Title: Nesprin-2 (SYNE2) in Homo sapiens [Q8WXH0] (entries 1 to 266 of 800)

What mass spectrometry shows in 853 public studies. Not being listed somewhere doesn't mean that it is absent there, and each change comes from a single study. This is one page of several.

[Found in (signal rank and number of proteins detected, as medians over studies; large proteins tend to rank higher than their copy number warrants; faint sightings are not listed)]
* iPSC-derived neuronal cells: #6 of 7600 (1 study)
* iPSC-derived neural cells: #19 of 8300 (1 study)
* D283 Med cells: #25 of 9600 (1 study)
* cervical squamous cell carcinoma cells: #25 of 6300 (1 study)
* NCI-H1568 cells: #33 of 7200 (1 study)
* retinal pigment epithelium: #35 of 7100 (1 study)
* cultured breast cell line: #36 of 6900 (1 study)
* embryoid bodies: #40 of 7200 (1 study)
* renal proximal tubular epithelial cells: #46 of 7500 (1 study)
* renal proximal tubular epithelial cells (Homo sapiens with BK polyomavirus): #46 of 7500 (1 study)
* testis: #48 of 5700 (1 study)
* LM2 cells: #57 of 7400 (1 study)
* GSC456 glioblastoma stem cells: #67 of 7000 (1 study)
* SW1710 cells: #42 of 2500 (1 study)
* BT-20 cells: #76 of 8100 (1 study)
* MDA-MB-231-LM2 cells: #70 of 5600 (1 study)
* COR-L24 cells: #87 of 8500 (1 study)
* nasal mucosa: #60 of 4000 (1 study)
* kidney tubulointerstitium: #88 of 6800 (1 study)
* HaCaT cells (Homo sapiens with Human alphaherpesvirus 1): #85 of 5800 (1 study)
* NALM-6 cells: #120 of 8100 (1 study)
* N/TERT-1 keratinocytes: #130 of 6900 (1 study)
* A549-hACE2 cells: #140 of 6700 (1 study)
* CD4+CCR6+ T cells: #120 of 5000 (1 study)
* MCF7 and T47D cells: #150 of 7400 (1 study)
* KYSE-270 cells: #170 of 8300 (1 study)
* fibroblasts (Homo sapiens with Murine respirovirus): #160 of 7300 (1 study)
* ovarian clear cell carcinoma cells: #140 of 6100 (1 study)
* A549-hACE2 cells (Homo sapiens with Severe acute respiratory syndrome coronavirus 2): #150 of 6700 (1 study)
* MEL202 R625G-DEG cells: #170 of 7900 (1 study)
* NCI-H929 cells: #200 of 8500 (1 study)
* urothelial cells (Homo sapiens with BK polyomavirus): #220 of 7500 (1 study)
* synovial membrane: #210 of 7000 (1 study)
* urothelial cells: #220 of 7500 (1 study)
* WaGa cells (Homo sapiens with Merkel cell polyomavirus): #170 of 4200 (1 study)
* proximal tubular epithelial cells: #210 of 6400 (1 study)
* ABC-1 cells: #160 of 3300 (1 study)
* tumor: #230 of 6200 (1 study)
* PeTa cells: #180 of 3700 (1 study)
* KBM-7 cells: #260 of 7500 (1 study)
* pancreatic stellate cells: #110 of 1300 (1 study)
* embryonic stem cells: #320 of 7200 (5 studies, 170 to 4500)
* K029A cells: #310 of 6600 (1 study)
* small airway: #210 of 2600 (1 study)
* JJN-3 cells: #380 of 8400 (1 study)
* LS180 cells: #450 of 11000 (1 study)
* SNU-C5 cells (Homo sapiens with Escherichia coli): #420 of 9100 (1 study)
* Caki-1 cells: #160 of 1200 (1 study)
* honeycomb cyst airway: #270 of 3500 (1 study)
* LNCaP AI cells: #380 of 6700 (1 study)
* SNU-C5 cells: #410 of 8000 (1 study)
* enteroids: #370 of 6300 (1 study)
* MKL-1 cells (Homo sapiens with Merkel cell polyomavirus): #300 of 3900 (1 study)
* pancreatic stroma: #360 of 5300 (1 study)
* HBLAK cells: #240 of 2400 (1 study)
* stem cell-derived cerebral organoids: #370 of 5600 (1 study)
* SK-MEL-239 cells: #340 of 4700 (1 study)
* GP2d cells: #390 of 6200 (1 study)
* RERF-LC-KJ cells: #290 of 3300 (1 study)
* 1BR3-hTERT cells: #440 of 7400 (1 study)
* MDA-MB-468 cells: #390 of 5600 (5 studies, 54 to 1700)
* kidney tubular epithelial cells: #520 of 9200 (1 study)
* craniopharyngioma: #340 of 3600 (1 study)
* SK-MEL-28 cells: #600 of 11000 (1 study)
* TT cells: #520 of 8100 (1 study)
* lymph node: #260 of 2000 (1 study)
* ovarian carcinoma: #390 of 4400 (1 study)
* pleura: #440 of 5500 (1 study)
* medulloblastoma: #540 of 7700 (2 studies, 220 to 860)
* fibroblasts (Homo sapiens with Human betaherpesvirus 5): #520 of 6900 (1 study)
* exocrine pancreas parenchyma: #480 of 5900 (1 study)
* astrocytes (Homo sapiens with Human immunodeficiency virus 1 with Severe acute respiratory syndrome coronavirus 2): #480 of 5600 (1 study)
* osteosarcoma cells: #560 of 7100 (1 study)
* BT-549 cells: #520 of 5900 (4 studies, 15 to 2200)
* RC-K8 cells: #600 of 7800 (1 study)
* memory T cells: #510 of 5500 (1 study)
* mammary xenograft tumor (Homo sapiens with Mus musculus): #620 of 8100 (1 study)
* Burkitt lymphoma tumor: #480 of 4900 (1 study)
* mesangial cells: #590 of 6800 (1 study)
* organotypic epidermis: #580 of 6700 (1 study)
* OVCAR-8 cells: #570 of 6300 (2 studies, 380 to 750)
* HFFF-TERT fibroblasts (Homo sapiens with Human betaherpesvirus 5): #600 of 7000 (2 studies, 580 to 620)
* HaCaT cells: #610 of 7100 (4 studies, 77 to 2300)
* cardiac organoids: #510 of 5000 (2 studies, 460 to 560)
* HFFF-TERT fibroblasts: #600 of 6900 (2 studies, 420 to 780)
* Ewing sarcoma xenograft tumors (Homo sapiens with Mus musculus): #550 of 5600 (1 study)
* HFFF-TERT fibroblasts (Homo sapiens with Vaccinia virus): #620 of 6900 (2 studies, 470 to 770)
* Caco-2 cells: #640 of 7100 (2 studies, 460 to 810)
* iPSC-derived cardioids: #520 of 4600 (1 study)
* PNT1A cells: #560 of 5300 (1 study)
* T47D cells: #590 of 5700 (4 studies, 35 to 2800)
* CD4+ CAR-T cells: #560 of 5100 (1 study)
* astrocytes (Homo sapiens with Severe acute respiratory syndrome coronavirus 2): #600 of 5600 (1 study)
* MOLT-4 cells: #610 of 5600 (2 studies, 530 to 700)
* SUM159PT cells: #640 of 6000 (4 studies, 57 to 1800)
* ME-1 cells: #630 of 5800 (1 study)
* neural stem cell spheroids: #430 of 2600 (1 study)
* pancreatic tumor epithelium: #470 of 3200 (1 study)
* HFFF2 cells (Homo sapiens with Human betaherpesvirus 5): #690 of 6800 (1 study)
* pancreatic neuroendocrine neoplasm: #710 of 7000 (1 study)
* HPAC cells: #670 of 6100 (1 study)
* TIG-3 cells: #710 of 6700 (1 study)
* naive T cells: #640 of 5400 (1 study)
* Mast97 cells: #840 of 8700 (1 study)
* Calu-3 cells: #780 of 7400 (2 studies, 320 to 1200)
* MAST109 cells: #850 of 8700 (1 study)
* skin tumor: #740 of 6500 (1 study)
* cerebellar cortex: #360 of 1500 (1 study)
* induced neurons: #820 of 7600 (3 studies, 460 to 2500)
* right atrial appendage: #590 of 3900 (1 study)
* SiHa cells (Homo sapiens with Human papillomavirus type 16): #600 of 3900 (1 study)
* medulloblastoma tumor: #890 of 8300 (1 study)
* peripheral blood mononuclear cells: #770 of 6100 (4 studies, 76 to 3900)
* Calu-3 cells (Homo sapiens with Severe acute respiratory syndrome coronavirus 2): #860 of 7400 (4 studies, 20 to 1800)
* KCNR cells: #940 of 8700 (1 study)
* A673 cells: #770 of 5900 (2 studies, 610 to 940)
* induced regulatory T cells: #600 of 3500 (1 study)
* Ewing sarcoma cells: #870 of 7300 (1 study)
* regulatory T cells: #570 of 3100 (1 study)
* intestinal epithelial cell monolayers: #780 of 5500 (1 study)
* femoral artery: #640 of 3600 (1 study)
* ALL-SIL cells: #620 of 3300 (1 study)
* kidney cortex: #750 of 4600 (2 studies, 130 to 1400)
* MCF-7 cells: #890 of 6400 (21 studies, middle half 350 to 2300)
* Merkel cell carcinoma xenograft tumor (Homo sapiens with Mus musculus): #1100 of 11000 (1 study)
* QH cells: #660 of 3500 (1 study)
* pluripotent stem cell-derived neurons: #720 of 4100 (1 study)
* osteoblasts: #950 of 7100 (1 study)
* iPSC-derived astrocytes (Homo sapiens with JC polyomavirus): #990 of 7600 (1 study)
* nasal epithelium ALI culture: #750 of 4300 (1 study)
* head and neck squamous cell carcinoma tumor: #1100 of 9200 (1 study)
* pancreatic tumor: #1000 of 8200 (2 studies, 360 to 1700)
* cortical plate: #590 of 2600 (1 study)
* heart left ventricle: #730 of 4000 (4 studies, 340 to 1800)
* NCI-H292 cells: #900 of 6000 (1 study)
* CD3+ T cells: #650 of 3100 (1 study)
* cortical organoids: #820 of 4800 (3 studies, 130 to 1100)
* 1321N1 cells: #1200 of 11000 (1 study)
* BT-474 cells: #910 of 5800 (4 studies, 27 to 2100)
* activated CD4+ T cells: #720 of 3400 (1 study)
* fibroblasts (Homo sapiens with human cytomegalovirus): #1000 of 6600 (1 study)
* EBC-1 cells: #1000 of 7100 (1 study)
* soleus muscle: #850 of 4700 (2 studies, 610 to 1100)
* SCaBER cells: #920 of 5400 (1 study)
* A549 cells (Homo sapiens with Simian adenovirus Y25 with Severe acute respiratory syndrome coronavirus 2): #1000 of 6400 (1 study)
* KM12L4a cells: #940 of 5600 (1 study)
* nasal epithelium ALI culture (Homo sapiens with Severe acute respiratory syndrome coronavirus 2): #830 of 4300 (1 study)
* RCC4 cells: #1000 of 6300 (1 study)
* ovarian tumor: #1100 of 7300 (3 studies, 650 to 1400)
* CD4+ T cells: #1100 of 7700 (3 studies, 1100 to 1700)
* placenta barrier model: #1100 of 7000 (1 study)
* B cells: #910 of 4900 (2 studies, 200 to 1600)
* foreskin fibroblasts: #930 of 5100 (2 studies, 490 to 1400)
* 2102Ep cells: #750 of 3200 (1 study)
* MCF10A cells: #1000 of 5600 (9 studies, middle half 760 to 1400)
* high-grade glioma: #900 of 4600 (1 study)
* HFFF-TERT fibroblasts (Homo sapiens with human cytomegalovirus): #1000 of 5800 (1 study)
* prostate cancer organoids: #1100 of 7100 (1 study)
* SK-N-BE(2) cells (Homo sapiens with Human alphaherpesvirus 3): #1000 of 5600 (1 study)
* iPSC-derived cardiac cells: #1100 of 6800 (1 study)
* intervertebral disc: #510 of 1400 (1 study)
* ventricular zone: #700 of 2600 (1 study)
* placental villi: #780 of 3200 (1 study)
* bone marrow mesenchymal stem cells: #1200 of 7100 (1 study)
* liver spheroids: #1100 of 5900 (1 study)
* NB1 cells: #1300 of 8300 (2 studies, 49 to 2500)
* blood neutrophils: #860 of 3800 (9 studies, middle half 470 to 1600)
* gastric cancer cell lines: #1200 of 7500 (1 study)
* placental villi (Homo sapiens with Zika virus): #790 of 3200 (1 study)
* neutrophils: #780 of 3100 (4 studies, 250 to 2200)
* giant cell tumor of bone cells: #1200 of 7000 (1 study)
* conventional CD4+ T cells: #780 of 3000 (1 study)
* brain endothelial cells: #1400 of 8500 (1 study)
* bronchial epithelial cells: #1000 of 4600 (2 studies, 810 to 1200)
* pancreatic islets: #1000 of 4700 (3 studies, 470 to 2500)
* thyroid gland: #960 of 4100 (2 studies, 170 to 1800)
* OVCAR-3 cells: #1400 of 8700 (2 studies, 540 to 2300)
* skeletal muscle fibers: #730 of 2300 (4 studies, 520 to 2100)
* thyroid: #670 of 1900 (2 studies, 500 to 830)
* NCI-H1650 cells: #880 of 3300 (1 study)
* dermal microvascular endothelial cells: #1300 of 6700 (2 studies, 100 to 2400)
* SNU-423 cells: #1300 of 6600 (1 study)
* aortic endothelial cells: #1500 of 8600 (1 study)
* kidney tubules: #1100 of 5000 (1 study)
* 451Lu cells: #990 of 4000 (1 study)
* SKOV3-IP1 cells: #1300 of 6300 (1 study)
* iPS cells: #990 of 3800 (4 studies, 850 to 3300)
* SK-BR-3 cells: #1100 of 4400 (2 studies, 110 to 2000)
* HAP1 cells: #1400 of 7100 (9 studies, middle half 400 to 3200)
* SU-DIPGXIII cells: #820 of 2600 (1 study)
* lentoid bodies: #1500 of 8700 (1 study)
* MD55A3 cells: #1400 of 7700 (1 study)
* bronchial epithelial cells (Homo sapiens with Severe acute respiratory syndrome-related coronavirus): #1200 of 5400 (1 study)
* CHME3 cells: #1000 of 3800 (1 study)
* ERα-CALUX cells: #1100 of 4700 (1 study)
* HMC3 cells: #1500 of 8100 (2 studies, 1300 to 1600)
* esophagus: #870 of 2800 (6 studies, 210 to 2200)
* WM239A cells: #1400 of 7200 (1 study)
* U2OS cells: #1400 of 6500 (14 studies, middle half 440 to 2800)
* HFFF2 cells: #1400 of 6700 (1 study)
* Hep3B2.1-7 cells: #1400 of 6600 (1 study)
* trophoblast stem cells: #1200 of 5200 (2 studies, 98 to 2300)
* endothelial colony forming cells: #1600 of 8300 (1 study)
* glioma stem cells: #1400 of 7000 (3 studies, 100 to 2200)
* kidney: #1000 of 3600 (6 studies, 240 to 1800)
* RPTEC/TERT1 cells: #1100 of 4000 (1 study)
* SH-SY5Y cells: #1500 of 7500 (13 studies, middle half 650 to 2100)
* metastatic pancreatic ductal adenocarcinoma tumor: #1400 of 7000 (1 study)
* glioblastoma stem cells: #950 of 2900 (2 studies, 650 to 1200)
* telencephalic organoids: #1400 of 5900 (1 study)
* LX-2 cells: #1500 of 7300 (2 studies, 1200 to 1800)
* liver endothelial cells: #1600 of 8400 (1 study)
* interventricular septum: #1300 of 5400 (1 study)
* skeletal muscle myotubes: #1100 of 3600 (1 study)
* induced pluripotent stem cells: #1600 of 7300 (15 studies, middle half 1100 to 2600)
* bronchial epithelial cells (Homo sapiens with Severe acute respiratory syndrome coronavirus 2): #1300 of 5400 (1 study)
* T24 cells: #1600 of 7700 (2 studies, 750 to 2400)
* epidermis: #870 of 2300 (3 studies, 710 to 1000)
* PEO1 cells: #1400 of 6300 (1 study)
* H1975 cells: #1000 of 3000 (1 study)
* double-positive cells: #1400 of 5800 (1 study)
* lung airway cells: #720 of 1500 (1 study)
* dermal fibroblasts: #1500 of 6400 (3 studies, 1300 to 5700)
* LNCaP cells: #1500 of 6100 (6 studies, 1000 to 4100)
* liver sinusoidal endothelial cells: #1600 of 6800 (1 study)
* skeletal muscle: #940 of 2400 (11 studies, middle half 700 to 1200)
* kidney endothelial cells: #1800 of 8500 (1 study)
* low-grade serous ovarian carcinoma cell lines: #1400 of 5500 (1 study)
* luminal progenitor cells: #1500 of 5800 (1 study)
* Capan-2 cells: #1400 of 4900 (1 study)
* cultured cancer cells: #1800 of 8300 (1 study)
* CuFi-5 cells: #1200 of 3700 (1 study)
* ARPE-19 cells: #1600 of 6600 (2 studies, 150 to 3100)
* lung endothelial cells: #1800 of 8500 (1 study)
* cancer cell lines: #1700 of 6900 (2 studies, 810 to 2500)
* colon: #1300 of 4400 (5 studies, 440 to 1500)
* DKFZ-BT66 cells: #1500 of 5700 (1 study)
* MDA-MB-231 cells: #1500 of 5600 (23 studies, middle half 900 to 2200)
* fibroblasts: #1700 of 7000 (4 studies, 160 to 3000)
* BeWo b30 cells: #1300 of 4000 (1 study)
* colon organoids: #1200 of 3300 (3 studies, 490 to 1700)
* RMG-1 cells: #1000 of 2500 (1 study)
* colon mucosa: #1300 of 4200 (3 studies, 1200 to 1900)
* HCCLM3 cells: #1600 of 5800 (1 study)
* muscle-tendon tissue: #1100 of 3000 (1 study)
* astrocytes: #1400 of 4800 (2 studies, 800 to 2100)
* Ishikawa cells: #1500 of 5400 (2 studies, 740 to 2300)
* HFE145 cells: #1000 of 2400 (1 study)
* SU.86.86 cells: #1900 of 7900 (1 study)
* prostate cancer cells: #2100 of 9600 (1 study)
* GAMG cells: #1800 of 7000 (2 studies, 1600 to 2000)
* myoblasts (Homo sapiens with Zika virus): #1200 of 3300 (1 study)
* bone marrow plasma cells: #1600 of 5900 (1 study)
* T-ALL cells: #1500 of 4800 (2 studies, 1100 to 1900)
* OMM2.3 cells: #1200 of 3300 (1 study)
* bladder cancer cell lines: #1500 of 4900 (1 study)
* cerebral organoids: #1600 of 5400 (9 studies, middle half 1000 to 1600)
* stem cell-derived islets: #1500 of 4700 (1 study)
* air-liquid interface bronchial epithelial cultures (Homo sapiens with Rhinovirus C): #960 of 1900 (1 study)
* A549 cells (Homo sapiens with Influenza A virus): #1800 of 7100 (4 studies, 360 to 3700)
* neurons: #1700 of 5800 (1 study)
* glomerulus: #950 of 1900 (3 studies, 900 to 1700)
* SK-OV-3 cells: #1500 of 4800 (3 studies, 1000 to 2200)
* epithelium overlying fibroblastic foci: #1100 of 2500 (1 study)
* DKFZ-BT40 cells: #1700 of 5600 (1 study)
* oral squamous cell carcinoma tissue: #910 of 1700 (1 study)